**Zea mays glycerophosphodiester phosphodiesterase (LOC100383563)**

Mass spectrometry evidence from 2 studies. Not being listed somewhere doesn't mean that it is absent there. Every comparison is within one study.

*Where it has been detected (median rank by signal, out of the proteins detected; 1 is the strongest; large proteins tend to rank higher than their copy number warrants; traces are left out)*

* root: rank 260 of 1000 (2 studies, 190 to 340)
* leaf: rank 780 of 1500 (1 study)

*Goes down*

* PEG osmotic stress vs control in sensitive line — leaves of popcorn maize seedlings of the osmotic-sensitive inbred line 1877-3 — 1.7x (n=3)